== Proteins co-purifying with Flag-tagged UBL3 versus empty Flag vector in human MDA-MB-231 breast cancer cells (1 to 200 of 800) ==

MDA-MB-231 breast cancer cells were transiently transfected with either 3xFlag-tagged UBL3 or an empty 3xFlag vector. Anti-Flag immunoprecipitates from Triton X-100 lysates were digested on the beads and compared by label-free quantification. UBL3 (MUB) is a membrane-anchored ubiquitin-fold protein that is lipid-modified at its C-terminal cysteines. It is proposed to act as a post-translational modifier that helps sort proteins into small extracellular vesicles such as exosomes.

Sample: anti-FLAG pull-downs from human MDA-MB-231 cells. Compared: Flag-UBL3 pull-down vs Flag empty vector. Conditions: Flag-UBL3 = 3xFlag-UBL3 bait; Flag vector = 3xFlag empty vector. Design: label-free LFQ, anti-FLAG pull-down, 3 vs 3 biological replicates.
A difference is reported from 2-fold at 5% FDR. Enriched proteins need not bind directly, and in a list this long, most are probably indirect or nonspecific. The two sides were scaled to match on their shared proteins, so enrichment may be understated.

Of 2546 proteins compared, 800 were enriched.

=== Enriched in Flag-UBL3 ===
symbol	protein	fold_change	same_direction_in	q
UBL3	Ubiquitin-like protein 3	19000-fold	3/3	2e-10
TNPO3	Transportin-3	410-fold	3/3	9e-10
ECPAS	Proteasome adapter and scaffold protein ECM29	120-fold	3/3	1e-08
XPOT	Exportin-T	110-fold	3/3	3e-08
GBF1	Golgi-specific brefeldin A-resistance guanine nucleotide exchange factor 1	93-fold	3/3	6e-08
ACAD9	Complex I assembly factor ACAD9, mitochondrial	89-fold	3/3	7e-08
DNAAF5	Dynein axonemal assembly factor 5	84-fold	3/3	3e-06
IPO4	Importin-4	77-fold	3/3	3e-07
IPO5	Importin-5	57-fold	3/3	2e-09
PLIN3	Perilipin-3	53-fold	3/3	8e-07
TBCD	Tubulin-specific chaperone D	52-fold	3/3	9e-08
EPG5	Ectopic P granules protein 5 homolog	51-fold	3/3	2e-06
PSME2	Proteasome activator complex subunit 2	49-fold	3/3	2e-06
XPO5	Exportin-5	49-fold	3/3	3e-07
VPS13C	Intermembrane lipid transfer protein VPS13C	48-fold	3/3	0.0005
ANAPC7	Anaphase-promoting complex subunit 7	43-fold	3/3	3e-06
RAP1GDS1	Rap1 GTPase-GDP dissociation stimulator 1	39-fold	3/3	9e-07
TNPO1	Transportin-1	37-fold	3/3	9e-10
XPO1	Exportin-1	32-fold	3/3	7e-10
ABCC1	Multidrug resistance-associated protein 1	30-fold	3/3	7e-06
ARRDC3	Arrestin domain-containing protein 3	29-fold	3/3	5e-08
DNM1L	Dynamin-1-like protein	28-fold	3/3	2e-06
UNC13D	Protein unc-13 homolog D	28-fold	3/3	2e-06
ATR	Serine/threonine-protein kinase ATR	28-fold	3/3	3e-06
PLAA	Phospholipase A-2-activating protein	28-fold	3/3	5e-08
TOMM40	Mitochondrial import receptor subunit TOM40 homolog	27-fold	3/3	0.0002
SNX17	Sorting nexin-17	27-fold	3/3	4e-07
BTAF1	TATA-binding protein-associated factor 172	26-fold	3/3	1e-05
REEP5	Receptor expression-enhancing protein 5	25-fold	3/3	5e-08
ATP2B4	Plasma membrane calcium-transporting ATPase 4	24-fold	3/3	3e-06
TELO2	Telomere length regulation protein TEL2 homolog	24-fold	3/3	4e-05
ZW10	Centromere/kinetochore protein zw10 homolog	21-fold	3/3	2e-09
SACS	Sacsin	21-fold	3/3	3e-07
CIP2A	Protein CIP2A	19-fold	3/3	2e-07
STEAP3	Metalloreductase STEAP3	19-fold	3/3	4e-06
TM9SF2	Transmembrane 9 superfamily member 2	18-fold	3/3	3e-06
ITGB4	Integrin beta-4	16-fold	3/3	9e-06
OAT	Ornithine aminotransferase, mitochondrial	15-fold	3/3	2e-09
GNE	Bifunctional UDP-N-acetylglucosamine 2-epimerase/N-acetylmannosamine kinase	15-fold	3/3	2e-07
HSPBP1	Hsp70-binding protein 1	15-fold	3/3	2e-08
TNFAIP2	Tumor necrosis factor alpha-induced protein 2	15-fold	3/3	5e-07
ACSL5	Long-chain-fatty-acid--CoA ligase 5	14-fold	3/3	3e-07
TBRG4	FAST kinase domain-containing protein 4	14-fold	3/3	4e-08
CAND1	Cullin-associated NEDD8-dissociated protein 1	14-fold	3/3	1e-08
NUP188	Nucleoporin NUP188	13-fold	3/3	1e-05
S100A16	Protein S100-A16	13-fold	3/3	9e-07
IPO7	Importin-7	13-fold	3/3	2e-09
EXOC7	Exocyst complex component 7	13-fold	3/3	2e-06
TMX1	Thioredoxin-related transmembrane protein 1	13-fold	3/3	3e-08
CEPT1	Choline/ethanolaminephosphotransferase 1	13-fold	3/3	8e-08
RTN4	Reticulon-4	12-fold	3/3	4e-08
ALG1	Chitobiosyldiphosphodolichol beta-mannosyltransferase	12-fold	3/3	2e-06
DAGLB	Diacylglycerol lipase-beta	12-fold	3/3	5e-07
BZW2	eIF5-mimic protein 1	12-fold	3/3	1e-06
UBE3C	Ubiquitin-protein ligase E3C	12-fold	3/3	2e-07
NOTCH2	Neurogenic locus notch homolog protein 2	12-fold	3/3	6e-08
MET	Hepatocyte growth factor receptor	12-fold	3/3	1e-06
POLE3	DNA polymerase epsilon subunit 3	12-fold	3/3	7e-08
GCN1	Stalled ribosome sensor GCN1	11-fold	3/3	2e-09
CSE1L	Exportin-2	11-fold	3/3	1e-09
LTN1	E3 ubiquitin-protein ligase listerin	11-fold	3/3	0.0008
ERAP1	Endoplasmic reticulum aminopeptidase 1	11-fold	3/3	8e-06
SMPD4	Sphingomyelin phosphodiesterase 4	11-fold	3/3	3e-05
VAT1	Synaptic vesicle membrane protein VAT-1 homolog	11-fold	3/3	6e-08
ATXN10	Ataxin-10	11-fold	3/3	2e-08
PM20D2	Xaa-Arg dipeptidase	11-fold	3/3	4e-07
TRIP13	Pachytene checkpoint protein 2 homolog	11-fold	3/3	9e-07
USP9X	Ubiquitin carboxyl-terminal hydrolase 9X	10-fold	3/3	8e-09
LRP12	Low-density lipoprotein receptor-related protein 12	10-fold	3/3	7e-07
BZW1	eIF5-mimic protein 2	10-fold	3/3	1e-06
MTX2	Metaxin-2	9.7-fold	3/3	4e-07
ILVBL	2-hydroxyacyl-CoA lyase 2	9.6-fold	3/3	0.0001
IDH3A	Isocitrate dehydrogenase [NAD] subunit alpha, mitochondrial	9.4-fold	3/3	2e-06
MTCH2	Mitochondrial carrier homolog 2	9.2-fold	3/3	1e-08
ADSL	Adenylosuccinate lyase	9.2-fold	3/3	7e-09
THEM6	Protein THEM6	9.2-fold	3/3	6e-08
S100A11	Protein S100-A11	9.1-fold	3/3	3e-08
DHRS7B	Dehydrogenase/reductase SDR family member 7B	9-fold	3/3	2e-07
IPO11	Importin-11	8.9-fold	3/3	2e-05
HM13	Signal peptide peptidase	8.9-fold	3/3	1e-07
NCAPG2	Condensin-2 complex subunit G2	8.8-fold	3/3	5e-07
COPZ1	Coatomer subunit zeta-1	8.7-fold	3/3	1e-06
SNX3	Sorting nexin-3	8.7-fold	3/3	9e-08
ERO1A	ERO1-like protein alpha	8.6-fold	3/3	2e-07
PTPRJ	Receptor-type tyrosine-protein phosphatase eta	8.6-fold	3/3	2e-05
RTN3	Reticulon-3	8.5-fold	3/3	3e-07
ACSL1	Long-chain-fatty-acid--CoA ligase 1	8.4-fold	3/3	9e-08
SLC1A5	Neutral amino acid transporter B(0)	8.3-fold	3/3	2e-08
NUP205	Nuclear pore complex protein Nup205	8.1-fold	3/3	2e-08
SLC20A1	Sodium-dependent phosphate transporter 1	8-fold	3/3	9e-07
VDAC2	Non-selective voltage-gated ion channel VDAC2	7.9-fold	3/3	2e-09
PRKDC	DNA-dependent protein kinase catalytic subunit	7.8-fold	3/3	2e-09
ARF5	ADP-ribosylation factor 5	7.8-fold	3/3	7e-07
LPCAT1	Lysophosphatidylcholine acyltransferase 1	7.8-fold	3/3	7e-07
NR2F2/NR2F1	COUP transcription factor 2	7.8-fold	3/3	8e-07
LNPEP	Leucyl-cystinyl aminopeptidase	7.6-fold	3/3	8e-07
EXOC5	Exocyst complex component 5	7.5-fold	3/3	1e-06
EXOC2	Exocyst complex component 2	7.5-fold	3/3	0.0004
MMS19	MMS19 nucleotide excision repair protein homolog	7.4-fold	3/3	1e-08
CIAO2B	Cytosolic iron-sulfur assembly component 2B	7.4-fold	3/3	2e-07

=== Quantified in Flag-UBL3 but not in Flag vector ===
gene	description	replicates_detected
RABGGTA	Geranylgeranyl transferase type-2 subunit alpha	3/3
FNTB	Protein farnesyltransferase subunit beta	3/3
RABGGTB	Geranylgeranyl transferase type-2 subunit beta	3/3
PDE6D	Retinal rod rhodopsin-sensitive cGMP 3',5'-cyclic phosphodiesterase subunit delta	3/3
COMMD9	COMM domain-containing protein 9	3/3
COMMD10	COMM domain-containing protein 10	3/3
COMMD5	COMM domain-containing protein 5	3/3
ZDHHC20	Palmitoyltransferase ZDHHC20	3/3
PGGT1B	Geranylgeranyl transferase type-1 subunit beta	3/3
PRAF2	PRA1 family protein 2	3/3
UBE2D3/UBE2D2	Ubiquitin-conjugating enzyme E2 D3	3/3
COMMD7	COMM domain-containing protein 7	3/3
THADA	tRNA (32-2'-O)-methyltransferase regulator THADA	3/3
GSDME	Gasdermin-E	3/3
AMFR	E3 ubiquitin-protein ligase AMFR	3/3
CLPP	ATP-dependent Clp protease proteolytic subunit, mitochondrial	3/3
PSME4	Proteasome activator complex subunit 4	3/3
BRAT1	Integrator complex assembly factor BRAT1	3/3
RIMOC1	RAB7A-interacting MON1-CCZ1 complex subunit 1	3/3
MTX1	Metaxin-1	3/3
UBE4A	Ubiquitin conjugation factor E4 A	3/3
COG3	Conserved oligomeric Golgi complex subunit 3	3/3
MED23	Mediator of RNA polymerase II transcription subunit 23	3/3
TNPO2	Transportin-2	3/3
TRAPPC3	Trafficking protein particle complex subunit 3	3/3
USP24	Ubiquitin carboxyl-terminal hydrolase 24	3/3
SGTA	Small glutamine-rich tetratricopeptide repeat-containing protein alpha	3/3
COG4	Conserved oligomeric Golgi complex subunit 4	3/3
ZWILCH	Protein zwilch homolog	3/3
SAAL1	Protein SAAL1	3/3
MFSD10	Major facilitator superfamily domain-containing protein 10	3/3
SLC12A2	Solute carrier family 12 member 2	3/3
HEATR6	HEAT repeat-containing protein 6	3/3
SLC12A7	Solute carrier family 12 member 7	3/3
TSC2	Tuberin	3/3
ARFIP2	Arfaptin-2	3/3
INTS7	Integrator complex subunit 7	3/3
COG1	Conserved oligomeric Golgi complex subunit 1	3/3
PTPRA	Receptor-type tyrosine-protein phosphatase alpha	3/3
VKORC1L1	Vitamin K epoxide reductase complex subunit 1-like protein 1	3/3
CTPS2	CTP synthase 2	3/3
SNX2	Sorting nexin-2	3/3
ARMH3	Armadillo-like helical domain-containing protein 3	3/3
ATP6V1H	V-type proton ATPase subunit H	3/3
ALG6	Dolichyl pyrophosphate Man9GlcNAc2 alpha-1,3-glucosyltransferase	3/3
TTI1	TELO2-interacting protein 1 homolog	3/3
SORT1	Sortilin	3/3
RETREG3	Reticulophagy regulator 3	3/3
COG2	Conserved oligomeric Golgi complex subunit 2	3/3
F3	Tissue factor	3/3
LSS	Lanosterol synthase	3/3
RAB27A	Ras-related protein Rab-27A	3/3
SLC30A1	Proton-coupled zinc antiporter SLC30A1	3/3
HEATR3	HEAT repeat-containing protein 3	3/3
VPS52	Vacuolar protein sorting-associated protein 52 homolog	3/3
PTPRK	Receptor-type tyrosine-protein phosphatase kappa	3/3
COG5	Conserved oligomeric Golgi complex subunit 5	3/3
WDFY3	WD repeat and FYVE domain-containing protein 3	3/3
C19orf25	UPF0449 protein C19orf25	3/3
VPS4A	Vacuolar protein sorting-associated protein 4A	3/3
COPS3	COP9 signalosome complex subunit 3	3/3
STARD3	StAR-related lipid transfer protein 3	3/3
ATG9A	Autophagy-related protein 9A	3/3
XPO4	Exportin-4	3/3
MED29	Mediator of RNA polymerase II transcription subunit 29	3/3
NDUFB9	NADH dehydrogenase [ubiquinone] 1 beta subcomplex subunit 9	3/3
EXOC6B	Exocyst complex component 6B	3/3
EPHB4/EPHB3	Ephrin type-B receptor 4	3/3
IFITM3	Interferon-induced transmembrane protein 3	3/3
TONSL	Tonsoku-like protein	3/3
MED24	Mediator of RNA polymerase II transcription subunit 24	3/3
C17orf75	Protein Njmu-R1	3/3
SEC61G	Protein transport protein Sec61 subunit gamma	3/3
ATP6V0A2	V-type proton ATPase 116 kDa subunit a 2	3/3
IRF3	Interferon regulatory factor 3	3/3
SDSL	Serine dehydratase-like	3/3
MZT2B/MZT2A	Mitotic-spindle organizing protein 2B	3/3
SH3GLB2	Endophilin-B2	3/3
NR3C1	Glucocorticoid receptor	3/3
ANAPC2	Anaphase-promoting complex subunit 2	3/3
EPHB2	Ephrin type-B receptor 2	3/3
CMIP	C-Maf-inducing protein	3/3
ARFGEF1	Brefeldin A-inhibited guanine nucleotide-exchange protein 1	3/3
TIMM17A	Mitochondrial import inner membrane translocase subunit Tim17-A	3/3
GNPAT	Dihydroxyacetone phosphate acyltransferase	3/3
MFN2	Mitofusin-2	3/3
VPS11	Vacuolar protein sorting-associated protein 11 homolog	3/3
COG7	Conserved oligomeric Golgi complex subunit 7	3/3
UBE2Q1	Ubiquitin-conjugating enzyme E2 Q1	3/3
ACAA1	3-ketoacyl-CoA thiolase, peroxisomal	3/3
OGA	Protein O-GlcNAcase	3/3
PREB	Guanine nucleotide-exchange factor SEC12	3/3
HMOX2	Heme oxygenase 2	3/3
BTN2A1	Butyrophilin subfamily 2 member A1	3/3
PEF1	Peflin	3/3
TUBGCP4	Gamma-tubulin complex component 4	3/3
TM9SF1	Transmembrane 9 superfamily member 1	3/3
CDS2	Phosphatidate cytidylyltransferase 2	3/3
IMPA1	Inositol monophosphatase 1	3/3
AASS	Alpha-aminoadipic semialdehyde synthase, mitochondrial	3/3

Several proteins enriched only with the UBL3 bait are enzymes or carriers of protein lipidation: farnesyltransferase and geranylgeranyltransferase subunits (FNTB, PGGT1B, RABGGTA, RABGGTB), the prenyl-binding protein PDE6D and the palmitoyltransferase ZDHHC20. This fits modification of the bait's C terminus. Nuclear transport receptors such as importins, exportins and transportins are also prominent, and because the bait was overexpressed, many co-purifying proteins may bind indirectly or only transiently.